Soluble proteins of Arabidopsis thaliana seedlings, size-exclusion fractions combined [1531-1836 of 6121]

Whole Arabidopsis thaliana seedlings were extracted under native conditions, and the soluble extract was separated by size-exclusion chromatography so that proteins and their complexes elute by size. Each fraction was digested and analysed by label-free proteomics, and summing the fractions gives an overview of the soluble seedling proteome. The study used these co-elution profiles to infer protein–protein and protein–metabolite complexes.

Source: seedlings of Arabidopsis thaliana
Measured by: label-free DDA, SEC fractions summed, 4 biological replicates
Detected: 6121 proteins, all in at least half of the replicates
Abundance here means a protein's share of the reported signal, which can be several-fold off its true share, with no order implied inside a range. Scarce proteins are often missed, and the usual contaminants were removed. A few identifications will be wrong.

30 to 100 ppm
4CL1, 4-coumarate--CoA ligase 1
5FCL, 5-formyltetrahydrofolate cyclo-ligase, mitochondrial
ABCF3, ABC transporter F family member 3
ABCF4, ABC transporter F family member 4
ABCI21, ABC transporter I family member 21
ABCI7, Protein ABCI7, chloroplastic
ACLB-2, ATP-citrate synthase beta chain protein 2
AGAL3, Alpha-galactosidase 3
AGD2, Probable aldo-keto reductase 2
AGP31, Non-classical arabinogalactan protein 31
AK1, Aspartokinase 1, chloroplastic
AP4M, AP-4 complex subunit mu
APL3, Glucose-1-phosphate adenylyltransferase large subunit 3, chloroplastic
APR2, 5'-adenylylsulfate reductase 2, chloroplastic
ARD4, Acireductone dioxygenase 4
ASD1, Alpha-L-arabinofuranosidase 1
At1g05350, Ubiquitin-like modifier-activating enzyme 5
At1g07440, Tropinone reductase homolog At1g07440
At1g09150, pseudouridine synthase and archaeosine transglycosylase (PUA) domain-containing protein
At1g14310, Haloacid dehalogenase-like hydrolase (HAD) superfamily protein
At1g17220, Translation initiation factor IF-2, chloroplastic
AT1G20220.1, Alba DNA/RNA-binding protein
At1g23180, ARM repeat superfamily protein
At1g24360, 3-oxoacyl-[acyl-carrier-protein] reductase, chloroplastic
At1g27090, glycine-rich protein
At1g28680, HXXXD-type acyl-transferase family protein
At1g33590, Leucine-rich repeat (LRR) family protein
AT1G42480, unknown protein
At1g43560, Thioredoxin Y2, chloroplastic
AT1G44835, YbaK/aminoacyl-tRNA synthetase-associated domain
At1g47710, Serpin-ZX
AT1G48860.1, RNA 3-terminal phosphate cyclase/enolpyruvate transferase, alpha/beta
At1g54220, Dihydrolipoyllysine-residue acetyltransferase component 3 of pyruvate dehydrogenase complex, mitochondrial
At1g56110, homolog of nucleolar protein NOP56
At1g60070, AP-1 complex subunit gamma-2
At1g64710, Alcohol dehydrogenase-like 4
At1g66530, Arginine--tRNA ligase, cytoplasmic
AT1G69510, cAMP-regulated phosphoprotein 19-related protein
At1g73110, P-loop containing nucleoside triphosphate hydrolases superfamily protein
At1g77330, 1-aminocyclopropane-1-carboxylate oxidase 5
At1g77550, tubulin-tyrosine ligases
At1g79990, Coatomer subunit beta'-1
AT2G04520, Nucleic acid-binding, OB-fold-like protein
AT2G21270, ubiquitin fusion degradation 1
At2g21870, Probable ATP synthase 24 kDa subunit, mitochondrial
At2g22400, S-adenosyl-L-methionine-dependent methyltransferases superfamily protein
At2g23120, Late embryogenesis abundant protein, group 6
At2g23370, unknown protein
AT2G26340, unknown protein
At2g30930, unknown protein
At2g33410, RNA-binding (RRM/RBD/RNP motifs) family protein
AT2G34040, Apoptosis inhibitory protein 5 (API5)
At2g34050, INVOLVED IN: protein complex assembly
At2g37500, Arginine biosynthesis bifunctional protein ArgJ, chloroplastic
At2g38770, P-loop containing nucleoside triphosphate hydrolases superfamily protein
AT2G39670, Radical SAM superfamily protein
At2g41380, S-adenosyl-L-methionine-dependent methyltransferases superfamily protein
At2g44310, Calcium-binding EF-hand family protein
AT3G01590, Galactose mutarotase-like superfamily protein
At3g03980, NADPH-dependent aldehyde reductase-like protein, chloroplastic
AT3G04260.1, plastid transcriptionally active 3
At3g08947, ARM repeat superfamily protein
At3g12800, Peroxisomal 2,4-dienoyl-CoA reductase [(3E)-enoyl-CoA-producing]
At3g20790, NAD(P)-binding Rossmann-fold superfamily protein
At3g21140, Pyridoxamine 5-phosphate oxidase family protein
AT3G29185, Domain of unknown function (DUF3598)
AT3G43540, Protein of unknown function (DUF1350)
At3g49470, Nascent polypeptide-associated complex subunit alpha-like protein 2
At3g51000, alpha/beta-Hydrolases superfamily protein
At3g52300, ATP synthase subunit d, mitochondrial
At3g62310, Probable pre-mRNA-splicing factor ATP-dependent RNA helicase DEAH2
At4g01897, unknown protein
At4g08520, Coatomer subunit zeta-3
AT4G10030.1, alpha/beta-Hydrolases superfamily protein
AT4G10750.1, Phosphoenolpyruvate carboxylase family protein
AT4G17100.1
At4g17560, Large ribosomal subunit protein bL19cz
At4g27640, ARM repeat superfamily protein
At4g29490, Metallopeptidase M24 family protein
At4g29690, Alkaline-phosphatase-like family protein
AT4G30310, FGGY family of carbohydrate kinase
At4g31490, Coatomer subunit beta-2
AT4G32930, unknown protein
At4g33540, metallo-beta-lactamase family protein
AT4G36195, Serine carboxypeptidase S28 family protein
At4g37300, maternal effect embryo arrest 59
At4g38370, Phosphoglycerate mutase family protein
AT4G38810.2, Calcium-binding EF-hand family protein
At5g01010, Uncharacterized protein At5g01010
At5g01210, HXXXD-type acyl-transferase family protein
AT5G06260.1, TLD-domain containing nucleolar protein
At5g08530, NADH dehydrogenase [ubiquinone] flavoprotein 1, mitochondrial
At5g10160, Thioesterase superfamily protein
At5g11810, unknown protein
At5g12950, Putative glycosyl hydrolase of unknown function (DUF1680)
AT5G13360, Auxin-responsive GH3 family protein
At5g13850, Nascent polypeptide-associated complex subunit alpha-like protein 3
At5g14910, Heavy metal transport/detoxification superfamily protein
AT5G15610, Proteasome component (PCI) domain protein
At5g16450, Putative 4-hydroxy-4-methyl-2-oxoglutarate aldolase 2
At5g17000, Zinc-binding dehydrogenase family protein
At5g19860, Protein of unknown function, DUF538
At5g24260, prolyl oligopeptidase family protein
At5g24710, Transducin/WD40 repeat-like superfamily protein
At5g25070, unknown protein
AT5G25770, alpha/beta-Hydrolases superfamily protein
AT5G25780.1, eukaryotic translation initiation factor 3B-2
AT5G26260.1, TRAF-like family protein
At5g27410, Branched-chain-amino-acid aminotransferase-like protein 2
AT5G42770, Maf-like protein
At5g47030, ATP synthase subunit delta', mitochondrial
AT5G47860.1, Protein of unknown function (DUF1350)
At5g53140, Probable protein phosphatase 2C 76
At5g58110, chaperone binding
At5g64270, splicing factor, putative
At5g64400, (thale cress) hypothetical protein
AT5G64420.1, DNA polymerase V family
At5g66090, unknown protein
ATPC1, ATP synthase gamma chain 1, chloroplastic
BAM1, Beta-amylase 1, chloroplastic
BCAT5, Branched-chain-amino-acid aminotransferase 5, chloroplastic
BIG2, Brefeldin A-inhibited guanine nucleotide-exchange protein 2
BPA1, Binding partner of ACD11 1
BXL6, Probable beta-D-xylosidase 6
BXL7, Probable beta-D-xylosidase 7
CAT1, Catalase-1
CCT6B, T-complex protein 1 subunit zeta 2
CDI, Protein CDI
CHLI2, Magnesium-chelatase subunit ChlI-2, chloroplastic
CLC2, Clathrin light chain 2
CPK11, Calcium-dependent protein kinase 11
CPK3, Calcium-dependent protein kinase 3
CRR41, Protein CHLORORESPIRATORY REDUCTION 41, chloroplastic
CSI1, Protein CELLULOSE SYNTHASE INTERACTIVE 1
CSN5A, COP9 signalosome complex subunit 5a
CSN8, COP9 signalosome complex subunit 8
CuAOzeta, Amine oxidase [copper-containing] zeta, peroxisomal
CUL1, Cullin-1
CYP28, Peptidyl-prolyl cis-trans isomerase CYP28, chloroplastic
DCAF1, DDB1- and CUL4-associated factor homolog 1
DHDPS2, 4-hydroxy-tetrahydrodipicolinate synthase 2, chloroplastic
DIR6, Dirigent protein 6
DRG3, Developmentally-regulated G-protein 3
DRP1C, Phragmoplastin DRP1C
DRT102, DNA damage-repair/toleration protein DRT102
DXS, 1-deoxy-D-xylulose-5-phosphate synthase, chloroplastic
ECH2, Enoyl-CoA hydratase 2, peroxisomal
ECI2, Enoyl-CoA delta isomerase 2, peroxisomal
ECT2, YTH domain-containing protein ECT2
EIF4B2, Eukaryotic translation initiation factor 4B2
EMB2369, Leucine--tRNA ligase, chloroplastic/mitochondrial
EML, Embryogenesis-like protein
ENO3, Cytosolic enolase 3
EPSIN1, Clathrin interactor EPSIN 1
ERD10, Dehydrin ERD10
F3H, Naringenin,2-oxoglutarate 3-dioxygenase
FD2, Ferredoxin-2, chloroplastic
FDC1, Ferredoxin C 1, chloroplastic
FIM5, Fimbrin-5
FIP1, GEM-like protein 1
FKBP15-1, Peptidyl-prolyl cis-trans isomerase FKBP15-1
FKBP16-3, Peptidyl-prolyl cis-trans isomerase FKBP16-3, chloroplastic
FPGS1, Folylpolyglutamate synthase
FPS2, Farnesyl pyrophosphate synthase 2
FSD3, Superoxide dismutase [Fe] 3, chloroplastic
FUC95A, Alpha-L-fucosidase 2
FYPP3, Phytochrome-associated serine/threonine-protein phosphatase 3
G6PD2, Glucose-6-phosphate 1-dehydrogenase 2, chloroplastic
GDPD5, Glycerophosphodiester phosphodiesterase GDPD5
GDPDL1, Glycerophosphodiester phosphodiesterase GDPDL1
GET3A, ATPase GET3A
GGAT2, Glutamate--glyoxylate aminotransferase 2
GGCT2;3, Gamma-glutamylcyclotransferase 2-3
GGH2, Gamma-glutamyl hydrolase 2
GGP3, Gamma-glutamyl peptidase 3
GH3.15, Indole-3-acetic acid-amido synthetase GH3.15
GLCNAC1PUT1, UDP-N-acetylglucosamine diphosphorylase 1
GSDA, Guanosine deaminase
GSTL2, Glutathione S-transferase L2, chloroplastic
GSTU26, Glutathione S-transferase U26
HAC1, Protein HIGH ARSENIC CONTENT 1, mitochondrial
HAT, Zinc finger BED domain-containing protein DAYSLEEPER
HCF101, Fe-S cluster assembly factor HCF101, chloroplastic
HDT1, Histone deacetylase HDT1
HDT3, Histone deacetylase HDT3
HIRD11, Dehydrin HIRD11
HISN2, Histidine biosynthesis bifunctional protein hisIE, chloroplastic
HISN3, 1-(5-phosphoribosyl)-5-[(5-phosphoribosylamino)methylideneamino] imidazole-4-carboxamide isomerase HISN3, chloroplastic
HOP3, Hsp70-Hsp90 organizing protein 3
HSP21.7, 21.7 kDa class VI heat shock protein
IDH2, Isocitrate dehydrogenase [NAD] regulatory subunit 2, mitochondrial
IF3-2, Translation initiation factor IF3-2, chloroplastic
IMPL1, Phosphatase IMPL1, chloroplastic
IPMS2, 2-isopropylmalate synthase 2, chloroplastic
IPS3, Probable inositol 3-phosphate synthase isozyme 3
ISU1, Iron-sulfur cluster assembly protein 1
IVD, Isovaleryl-CoA dehydrogenase, mitochondrial
JMJ30, Lysine-specific demethylase JMJ30
JOX2, Jasmonate-induced oxygenase 2
KAT5, 3-ketoacyl-CoA thiolase 5, peroxisomal
KIN14A, Kinesin-like protein KIN-14A
LACS4, Long chain acyl-CoA synthetase 4
LAP3, Leucine aminopeptidase 3, chloroplastic
LKR/SDH, Alpha-aminoadipic semialdehyde synthase
LYSA1, Diaminopimelate decarboxylase 1, chloroplastic
MAPDA, N6-mAMP deaminase
MCCA, Methylcrotonoyl-CoA carboxylase subunit alpha, mitochondrial
MDN1, Midasin
MFDX2, Adrenodoxin-like protein 2, mitochondrial
Mge2, GrpE protein homolog 2, mitochondrial
MORF5, Multiple organellar RNA editing factor 5, chloroplastic/mitochondrial
MORF8, Multiple organellar RNA editing factor 8, chloroplastic/mitochondrial
MPK6, Mitogen-activated protein kinase 6
MPPalpha1, Probable mitochondrial-processing peptidase subunit alpha-1, mitochondrial
MSR2, Protein MANNAN SYNTHESIS-RELATED 2
MSRA3, Peptide methionine sulfoxide reductase A3
NFS2, Cysteine desulfurase 1, chloroplastic
NRPB2, DNA-directed RNA polymerase II subunit 2
NRPB8B, DNA-directed RNA polymerases II, IV and V subunit 8B
NUA, Nuclear-pore anchor
ORP3B, Oxysterol-binding protein-related protein 3B
OVA4, Tryptophan--tRNA ligase, chloroplastic/mitochondrial
PAD2, Proteasome subunit alpha type-7-B
PATL2, Patellin-2
PBB2, Proteasome subunit beta type-7-B
PCS1, Glutathione gamma-glutamylcysteinyltransferase 1
PER17, Peroxidase 17
PER34, Peroxidase 34
PER69, Peroxidase 69
PFK1, ATP-dependent 6-phosphofructokinase 1
PHOS34, Universal stress protein PHOS34
PIMT1, Protein-L-isoaspartate O-methyltransferase 1
PK, Pyridoxal kinase
PKP3, Plastidial pyruvate kinase 3, chloroplastic
PME3, Pectinesterase/pectinesterase inhibitor 3
PNSB2, Photosynthetic NDH subunit of subcomplex B 2, chloroplastic
PP2AB1, Serine/threonine protein phosphatase 2A 55 kDa regulatory subunit B alpha isoform
PPOX1, Pyridoxine/pyridoxamine 5'-phosphate oxidase 1, chloroplastic
PRMT14, Probable histone-arginine methyltransferase 1.4
psaC, Photosystem I iron-sulfur center
PSBQ1, Oxygen-evolving enhancer protein 3-1, chloroplastic
PSRP5, Large ribosomal subunit protein cL37
PUMPKIN, Uridylate kinase PUMPKIN, chloroplastic
PUR7, Phosphoribosylaminoimidazole-succinocarboxamide synthase, chloroplastic
PURA1, Transcription factor Pur-alpha 1
PYL1, Abscisic acid receptor PYL1
PYRD, Riboflavin biosynthesis protein PYRD, chloroplastic
RAD52-2, DNA repair RAD52-like protein 2, chloroplastic
RANBP1B, Ran-binding protein 1 homolog b
RBG5, Glycine-rich RNA-binding protein 5, mitochondrial
RBP47A, Polyadenylate-binding protein RBP47A
RH6, DEAD-box ATP-dependent RNA helicase 6
RHM2, Trifunctional UDP-glucose 4,6-dehydratase/UDP-4-keto-6-deoxy-D-glucose 3,5-epimerase/UDP-4-keto-L-rhamnose-reductase RHM2
RIN1, RuvB-like protein 1
RLPH2, Tyrosine-protein phosphatase RLPH2
RNC1, Ribonuclease III domain-containing protein RNC1, chloroplastic
RPL13D, Large ribosomal subunit protein eL13x
RPL22C, Large ribosomal subunit protein eL22y
RPL28, Large ribosomal subunit protein bL28c
RPL36B, Large ribosomal subunit protein eL36y
RPL37B, Large ribosomal subunit protein eL37y
RPL8C, Large ribosomal subunit protein uL2x
RPN13, 26S proteasome regulatory subunit RPN13
RPN1B, 26S proteasome non-ATPase regulatory subunit 2 homolog B
RPN2B, 26S proteasome non-ATPase regulatory subunit 1 homolog B
RPN3B, 26S proteasome non-ATPase regulatory subunit 3 homolog B
RPN9B, 26S proteasome non-ATPase regulatory subunit 13 homolog B
rpoB, DNA-directed RNA polymerase subunit beta
rpoC2, DNA-directed RNA polymerase subunit beta''
RPP3B, Large ribosomal subunit protein P3y
RPS10, Small ribosomal subunit protein uS10c
RPS10B, Small ribosomal subunit protein eS10y
RPS11C, Small ribosomal subunit protein uS17x
RPS14A, Small ribosomal subunit protein uS11z
RPS21C, Small ribosomal subunit protein eS21y
RPS25B, Small ribosomal subunit protein eS25y
RPS28C, Small ribosomal subunit protein eS28x
RPS3B, Small ribosomal subunit protein uS3y
SBT2.6, Subtilisin-like protease SBT2.6
SCPL46, Serine carboxypeptidase-like 46
SDC, Serine decarboxylase
SG1, protein SLOW GREEN 1, chloroplastic
SOT11, Cytosolic sulfotransferase 11
SPP3B, Probable sucrose-phosphatase 3b
SRG1, Protein SRG1
SRP-54C, Signal recognition particle subunit SRP54 3
THIC, Phosphomethylpyrimidine synthase, chloroplastic
TIF3D1, Eukaryotic translation initiation factor 3 subunit D
TRM112A, Multifunctional methyltransferase subunit TRM112 homolog A
TRX4, Thioredoxin H4
TS2, Threonine synthase 2, chloroplastic
TUBB9, Tubulin beta-9 chain
UBC9/UBC10/UBC8, SUMO-conjugating enzyme UBC9
UGGT, UDP-glucose:glycoprotein glucosyltransferase
UGT72B1, UDP-glycosyltransferase 72B1
UGT78D2, Flavonol 3-O-glucosyltransferase
UKL3, Uridine kinase-like protein 3
UPF1, Regulator of nonsense transcripts 1 homolog
UPL1, E3 ubiquitin-protein ligase UPL1
USP, UDP-sugar pyrophosphorylase
VAMP721, Vesicle-associated membrane protein 721
VIP1, Inositol hexakisphosphate and diphosphoinositol-pentakisphosphate kinase VIP1
VIP3, WD repeat-containing protein VIP3
VPS9A, Vacuolar protein sorting-associated protein 9A
XDH1, Xanthine dehydrogenase 1
XYL1, Alpha-xylosidase 1